Rattus norvegicus Glg1, Golgi apparatus protein 1

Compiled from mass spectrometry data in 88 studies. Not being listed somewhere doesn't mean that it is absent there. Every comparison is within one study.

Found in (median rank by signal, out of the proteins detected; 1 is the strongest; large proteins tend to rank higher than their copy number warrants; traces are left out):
  R28 cells  #26 of 4200 (1 study)
  neurointermediate lobe of pituitary  #160 of 7400 (2 studies, 140 to 190)
  cardiomyocyte-neuron co-culture  #150 of 2500 (1 study)
  C6 cells  #150 of 1300 (1 study)
  astrocytes  #310 of 3700 (1 study)
  cardiac fibroblasts  #340 of 2800 (1 study)
  lateral septum  #410 of 3800 (1 study)
  cultured neuronal cells  #590 of 6300 (1 study)
  bone marrow mesenchymal stromal cells  #770 of 7300 (1 study)
  cardiomyocytes  #540 of 3500 (4 studies, 440 to 700)
  nucleus accumbens  #750 of 5900 (2 studies, 330 to 1200)
  primitive heart tube  #850 of 7100 (1 study)
  INS-1 832/13 cells  #580 of 3200 (1 study)
  heart primordium  #900 of 7200 (1 study)
  prostate  #680 of 3900 (1 study)
  INS-1E cells  #880 of 6300 (2 studies, 840 to 920)
  oligodendrocyte precursor cells  #680 of 3400 (1 study)
  atrial cardiomyocytes  #840 of 4400 (1 study)
  left atrium  #970 of 5600 (1 study)
  PC12 cells  #790 of 3600 (1 study)
  right atrium  #1000 of 5700 (1 study)
  ependymal cells  #460 of 1100 (1 study)
  INS-1 cells  #990 of 5000 (1 study)
  medial prefrontal cortex  #950 of 4500 (1 study)
  glomerulus  #1200 of 6200 (1 study)
  frontal cortex  #1200 of 5800 (2 studies, 1000 to 1300)
  cortical neurons  #910 of 3300 (2 studies, 740 to 1100)
  heart  #1000 of 4300 (6 studies, 550 to 2900)
  kidney tubules  #1300 of 5900 (1 study)
  NR8383 macrophages  #600 of 1300 (1 study)
  NR8383 cells  #1000 of 3700 (2 studies, 730 to 1300)
  right ventricle  #1200 of 5300 (1 study)
  urine  #730 of 1900 (1 study)
  left ventricle  #1200 of 5400 (1 study)
  thymus  #1100 of 3800 (1 study)
  heart ventricle  #880 of 2100 (1 study)
  medial amygdala  #1300 of 4500 (1 study)
  colon  #870 of 1800 (1 study)
  RCS cells  #1200 of 3400 (1 study)
  submandibular gland  #1500 of 4700 (1 study)
  Sertoli cells  #1500 of 4400 (1 study)
  kidney  #1700 of 5100 (5 studies, 1300 to 3200)
  blood  #910 of 1400 (1 study)
  hippocampus  #1700 of 4600 (8 studies, middle half 1100 to 2100)
  spleen  #1300 of 2600 (1 study)
  liver  #1700 of 3600 (8 studies, middle half 920 to 1800)
  testis  #1600 of 2900 (2 studies, 1300 to 1800)
  neocortex  #1700 of 3300 (1 study)
  brain  #1700 of 3200 (7 studies, 720 to 3300)
  heart left ventricle  #1700 of 3300 (4 studies, 680 to 2000)
  spinal cord  #2400 of 5500 (4 studies, 1500 to 3800)
  spermatocytes  #2200 of 4300 (1 study)
  lung  #2500 of 5100 (3 studies, 1100 to 3400)
  spermatids  #2300 of 4200 (1 study)
  cerebral cortex  #2300 of 3900 (1 study)
  trigeminal ganglion  #2800 of 4800 (1 study)

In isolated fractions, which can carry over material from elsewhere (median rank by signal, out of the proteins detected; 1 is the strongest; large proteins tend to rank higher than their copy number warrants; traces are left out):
  L6 myoblasts, membranes  #15 of 6200 (1 study)
  PC12 cells, culture medium  #140 of 1200 (1 study)
  INS-1E cells, membranes  #410 of 9300 (1 study)
  cardiomyocytes, membranes and myofilaments  #170 of 1500 (1 study)
  frontal cortex, synaptosomes  #420 of 6700 (1 study)
  cultured neuronal cells, culture medium  #540 of 2900 (1 study)
  liver, microsomes  #790 of 5400 (1 study)
  prefrontal cortex, synaptosomes  #510 of 1800 (1 study)
  cultured neurons, membranes  #630 of 2300 (1 study)
  INS-1E cells, nucleus  #1800 of 9300 (1 study)

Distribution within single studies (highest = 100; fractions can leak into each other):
  fractions of INS-1E cells: membranes 100, whole 40, nucleus 21, cytoplasm 2

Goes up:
  rat PC12 cells (total cell lysate); ATG5 knockout vs wild type: 2.3× (n=3)

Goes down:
  rat INS-1E insulinoma cells; thapsigargin 200 nM (24 h) vs untreated: 1.6× (n=2)
  membrane-enriched fraction of rat L6 myoblast cell line differentiated into myotubes; 3 days of differentiation vs undifferentiated myoblasts: 2.1× (n=3)
  membrane-enriched fraction of rat L6 myoblast cell line differentiated into myotubes; 7-day myotubes vs undifferentiated myoblasts: 3.6× (n=3)
  rat alveolar macrophage NR8383 cells; iE-DAP (24 h) vs untreated: 1.6× (n=4)
  primary cells from DMBA-induced mammary tumours of female Wistar rats, expanded in culture; 3D spheroid culture vs 2D monolayer culture: 2.8× (n=5)

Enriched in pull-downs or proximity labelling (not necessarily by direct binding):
  streptavidin pull-downs of pacSph-labelled sphingolipid-protein complexes from Sgpl1-knockout rat Ins1E cells; UV crosslinking vs no UV, after pacSph labelling: 5.9× (n=4, technical repeats)

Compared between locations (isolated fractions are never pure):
  Rattus norvegicus; cardiac fibroblasts vs cardiomyocytes: 1.7× higher (n=3)
  Rattus norvegicus INS-1E cells; cytoplasm vs total lysate: 30× lower (n=3)
  Rattus norvegicus INS-1E cells; membrane fraction vs total lysate: 2× higher (n=3)
  Rattus norvegicus INS-1E cells; nucleus vs total lysate: 2× lower (n=3)